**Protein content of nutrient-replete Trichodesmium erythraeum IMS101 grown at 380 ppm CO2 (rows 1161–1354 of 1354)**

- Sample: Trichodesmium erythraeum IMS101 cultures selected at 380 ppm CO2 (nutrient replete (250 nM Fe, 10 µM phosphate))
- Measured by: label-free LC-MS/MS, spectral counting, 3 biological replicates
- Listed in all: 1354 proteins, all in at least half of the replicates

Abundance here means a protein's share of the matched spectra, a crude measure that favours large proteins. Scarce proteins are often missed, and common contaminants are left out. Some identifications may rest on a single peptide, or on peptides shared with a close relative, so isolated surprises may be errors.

carotenoid oxygenase (gi|113476743): 110 ppm; (dimethylallyl)adenosine tRNA methylthiotransferase (gi|113474257): 110 ppm; hypothetical protein (gi|113474025): 110 ppm; Sec-independent protein translocase TatA (gi|113476454): 110 ppm; FAD dependent oxidoreductase (gi|113476802): 110 ppm; hypothetical protein (gi|113477835): 110 ppm; Fe-S metabolism associated SufE (gi|113477842): 110 ppm; hypothetical protein (gi|113475200): 110 ppm; hypothetical protein (gi|113475456): 110 ppm; Na+/solute symporter (gi|113475057): 110 ppm; hypothetical protein (gi|113478081): 110 ppm; NADH:flavin oxidoreductase (gi|113476675): 110 ppm; hypothetical protein (gi|113477787): 110 ppm; phosphoribosylaminoimidazole synthetase (gi|113476389): 110 ppm; WD-40 repeat-containing protein (gi|113477375): 110 ppm; NADH ubiquinone oxidoreductase, 20 kDa subunit (gi|113476883): 110 ppm; ATP-dependent DNA helicase Rep (gi|113477645): 110 ppm.
deoxyuridine 5'-triphosphate nucleotidohydrolase (gi|113475736): 110 ppm; heavy metal translocating P-type ATPase (gi|113475254): 110 ppm; AMP-dependent synthetase and ligase (gi|113477276): 110 ppm; hypothetical protein (gi|113474060): 110 ppm; cytochrome P450 (gi|113476664): 110 ppm; hypothetical protein (gi|113475383): 110 ppm; succinyl-CoA synthetase subunit alpha (gi|113476346): 110 ppm; ABC transporter-like protein (gi|113476752): 110 ppm; periplasmic solute binding protein (gi|113476748): 110 ppm; histidine kinase (gi|113475330): 110 ppm; beta-lactamase-like protein (gi|113476450): 110 ppm; dihydrobiliverdin:ferredoxin oxidoreductase (gi|113478371): 110 ppm; hypothetical protein (gi|113474879): 110 ppm; hypothetical protein (gi|113477660): 110 ppm; hypothetical protein (gi|113476179): 110 ppm; dolichyl-phosphate beta-D-mannosyltransferase (gi|113477243): 110 ppm; HEAT repeat-containing PBS lyase (gi|113478367): 95 ppm.
cupin 4 (gi|113476595): 95 ppm; RdgB/HAM1 family non-canonical purine NTP pyrophosphatase (gi|113474795): 95 ppm; hypothetical protein (gi|113474407): 94 ppm; heat domain-containing protein (gi|113477882): 94 ppm; hypothetical protein (gi|113475088): 94 ppm; glucose-1-phosphate cytidylyltransferase (gi|113475900): 94 ppm; hypothetical protein (gi|113475564): 94 ppm; peptidase S1 and S6, chymotrypsin/Hap (gi|113475552): 94 ppm; von Willebrand factor, type A (gi|113476000): 94 ppm; UDP-N-acetylglucosamine 2-epimerase (gi|113476031): 94 ppm; molybdenum cofactor synthesis domain-containing protein (gi|113476037): 94 ppm; uroporphyrinogen-III synthase / uroporphyrinogen-III C-methyltransferase (gi|113476840): 94 ppm; group 1 glycosyl transferase (gi|113475720): 94 ppm; SSS family solute/sodium (Na+) symporter (gi|113476919): 94 ppm; glycosyl transferase family protein (gi|113476938): 94 ppm; nuclease (gi|113475699): 94 ppm; gidA gene product (gi|113476427): 94 ppm.
hypothetical protein (gi|113475471): 94 ppm; RNA-binding protein (gi|113476151): 94 ppm; translation initiation factor Sui1 (gi|113476858): 94 ppm; succinylglutamate desuccinylase/aspartoacylase (gi|113476944): 94 ppm; radical SAM family protein (gi|113474120): 94 ppm; hypothetical protein (gi|113476612): 94 ppm; binding-protein-dependent transport systems inner membrane component (gi|113476530): 94 ppm; DNA repair protein RecN (gi|113474497): 94 ppm; FAD linked oxidase-like protein (gi|113477155): 94 ppm; hexapaptide repeat-containing transferase (gi|113477884): 94 ppm; Na-Ca exchanger/integrin-beta4 (gi|113475573): 94 ppm; hypothetical protein (gi|113476978): 94 ppm; hypothetical protein (gi|113477025): 94 ppm; pentapeptide repeat-containing protein (gi|113477234): 94 ppm; single-stranded DNA-binding protein (gi|113474923): 94 ppm; mraW gene product (gi|113478175): 94 ppm; D-isomer specific 2-hydroxyacid dehydrogenase (gi|113474249): 94 ppm.
zinc-binding alcohol dehydrogenase (gi|113474421): 94 ppm; aminodeoxychorismate lyase (gi|113477779): 94 ppm; Na-Ca exchanger/integrin-beta4 (gi|113477895): 94 ppm; hypothetical protein (gi|113474210): 93 ppm; cytochrome oxidase assembly (gi|113475451): 93 ppm; hypothetical protein (gi|113477708): 93 ppm; GUN4-like (gi|113474078): 93 ppm; phosphoribosylglycinamide formyltransferase (gi|113478017): 93 ppm; hypothetical protein (gi|113475975): 93 ppm; hypothetical protein (gi|113476602): 93 ppm; 8-amino-7-oxononanoate synthase (gi|113475636): 93 ppm; pdxA gene product (gi|113476701): 93 ppm; adenylylsulfate kinase (gi|113477405): 81 ppm; HAD family hydrolase (gi|113476088): 81 ppm; pentapeptide repeat-containing protein (gi|113477023): 81 ppm; N-acetylmuramoyl-L-alanine amidase (gi|113474224): 81 ppm; SWIM-type zinc finger protein (gi|113474327): 81 ppm.
hypothetical protein (gi|113475832): 81 ppm; group 1 glycosyl transferase (gi|113477469): 81 ppm; FHA domain-containing protein (gi|113476850): 81 ppm; NADPH-dependent FMN reductase (gi|113476778): 81 ppm; hypothetical protein (gi|113476981): 81 ppm; von Willebrand factor, type A (gi|113476849): 81 ppm; cadherin (gi|113476200): 80 ppm; hydrolase (gi|113477134): 80 ppm; short-chain dehydrogenase/reductase SDR (gi|113477427): 80 ppm; hypothetical protein (gi|113474095): 80 ppm; psbV gene product (gi|113476288): 80 ppm; type IV pilus assembly protein PilM (gi|113475296): 80 ppm; phytochelatin synthase-like (gi|113476094): 80 ppm; hypothetical protein (gi|113475617): 80 ppm; phytoene synthase (gi|113477442): 80 ppm; hypothetical protein (gi|113475764): 80 ppm; thioredoxin domain-containing protein (gi|113475202): 80 ppm.
hypothetical protein (gi|113477957): 80 ppm; peptidase S1 and S6, chymotrypsin/Hap (gi|113477816): 80 ppm; hypothetical protein (gi|113477450): 80 ppm; inosine/uridine-preferring nucleoside hydrolase (gi|113476968): 80 ppm; hypothetical protein (gi|113476878): 80 ppm; periplasmic solute binding protein (gi|113478277): 80 ppm; phycocyanobilin:ferredoxin oxidoreductase (gi|113477575): 80 ppm; hypothetical protein (gi|113474805): 80 ppm; hypothetical protein (gi|113478349): 80 ppm; hypothetical protein (gi|113476398): 80 ppm; ribokinase (gi|113474683): 80 ppm; hypothetical protein (gi|113475041): 80 ppm; type 11 methyltransferase (gi|113474535): 68 ppm; 7-cyano-7-deazaguanine reductase (gi|113475749): 68 ppm; pyridine nucleotide-disulfide oxidoreductase dimerisation subunit (gi|113475303): 68 ppm; LL-diaminopimelate aminotransferase (gi|113474355): 68 ppm; ABC transporter-like protein (gi|113477211): 68 ppm.
phosphoribosylaminoimidazole carboxylase catalytic subunit (gi|113477875): 68 ppm; glutamate racemase (gi|113474067): 67 ppm; murQ gene product (gi|113474225): 67 ppm; PhoH-like protein (gi|113476152): 67 ppm; hypothetical protein (gi|113476159): 67 ppm; type 12 methyltransferase (gi|113475847): 67 ppm; hypothetical protein (gi|113474199): 67 ppm; ferrochelatase (gi|113474458): 67 ppm; iron-containing alcohol dehydrogenase (gi|113474810): 67 ppm; precorrin-6B methylase (gi|113475031): 67 ppm; aroK gene product (gi|113475204): 67 ppm; hypothetical protein (gi|113476918): 67 ppm; RNA polymerase subunit sigma 28 (gi|113477826): 67 ppm; hypothetical protein (gi|113475828): 66 ppm; NHL repeat-containing protein (gi|113474622): 66 ppm; sulfotransferase (gi|113474168): 66 ppm; peptide methionine sulfoxide reductase (gi|113474274): 66 ppm.
peptidase S15 (gi|113474308): 66 ppm; hypothetical protein (gi|113475598): 66 ppm; peptidase M16-like protein (gi|113474762): 66 ppm; saccharopine dehydrogenase (gi|113477722): 66 ppm; hypothetical protein (gi|113475001): 66 ppm; hypothetical protein (gi|113477517): 66 ppm; glycerol kinase (gi|113477267): 66 ppm; sun protein (gi|113474586): 66 ppm; RP ribonucleotide reductase-like (gi|113474300): 66 ppm; hypothetical protein (gi|113475214): 66 ppm; transcription-repair coupling factor (gi|113475354): 66 ppm; pentapeptide repeat-containing protein (gi|113475650): 54 ppm; hypothetical protein (gi|113476669): 54 ppm; DegT/DnrJ/EryC1/StrS aminotransferase (gi|113476129): 54 ppm; hypothetical protein (gi|113475879): 54 ppm; biotin synthase (gi|113477033): 54 ppm; hypothetical protein (gi|113477107): 54 ppm.
hypothetical protein (gi|113475972): 54 ppm; gi|113475138: 54 ppm; WD-40 repeat-containing protein (gi|113477320): 54 ppm; hypothetical protein (gi|113476137): 54 ppm; TENA/THI-4 protein (gi|113474667): 54 ppm; OstA-like protein (gi|113475913): 54 ppm; putative CheA signal transduction histidine kinase (gi|113475979): 54 ppm; hypothetical protein (gi|113476461): 54 ppm; succinate dehydrogenase subunit C (gi|113474324): 54 ppm; alpha/beta hydrolase fold protein (gi|113476588): 54 ppm; sterol desaturase-like protein (gi|113476676): 54 ppm; hydroxyacylglutathione hydrolase (gi|113477245): 54 ppm; hypothetical protein (gi|113477531): 54 ppm; hypothetical protein (gi|113477854): 54 ppm; hypothetical protein (gi|113477913): 54 ppm; mnmA gene product (gi|113474569): 54 ppm; PUCC protein (gi|113474329): 54 ppm.
RNA-directed DNA polymerase (gi|113474298): 54 ppm; hypothetical protein (gi|113474203): 53 ppm; hypothetical protein (gi|113474500): 53 ppm; CheA signal transduction histidine kinase (gi|113474559): 53 ppm; pentapeptide repeat-containing protein (gi|113474577): 53 ppm; hypothetical protein (gi|113474097): 53 ppm; hypothetical protein (gi|113475938): 53 ppm; heat shock protein DnaJ-like (gi|113474597): 53 ppm; phosphate ABC transporter periplasmic component-like protein (gi|113475631): 53 ppm; SpoIID/LytB domain-containing protein (gi|113474728): 53 ppm; hypothetical protein (gi|113478089): 53 ppm; hypothetical protein (gi|113478067): 53 ppm; hypothetical protein (gi|113477807): 53 ppm; class II aldolase/adducin-like protein (gi|113477712): 53 ppm; hypothetical protein (gi|113475188): 53 ppm; hypothetical protein (gi|113476193): 53 ppm; hypothetical protein (gi|113476251): 53 ppm.
hypothetical protein (gi|113476394): 53 ppm; radical SAM protein (gi|113476505): 53 ppm; hypothetical protein (gi|113475205): 53 ppm; sulfotransferase (gi|113476682): 53 ppm; hypothetical protein (gi|113475291): 53 ppm; hypothetical protein (gi|113474261): 53 ppm; D-alanine--D-alanine ligase (gi|113476541): 40 ppm.